Os09g0516300 Os09g0516300 protein, Oryza sativa

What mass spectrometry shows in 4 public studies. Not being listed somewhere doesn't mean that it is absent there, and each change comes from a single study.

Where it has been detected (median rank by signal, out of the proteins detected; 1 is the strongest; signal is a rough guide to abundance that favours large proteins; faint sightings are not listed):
shoot (Oryza sativa with Rhizoctonia solani); rank 2600 of 4300 (1 study)
shoot; rank 2800 of 4300 (1 study)
leaf; rank 4100 of 7500 (3 studies, 3900 to 4800)
seed; rank 4100 of 6000 (1 study)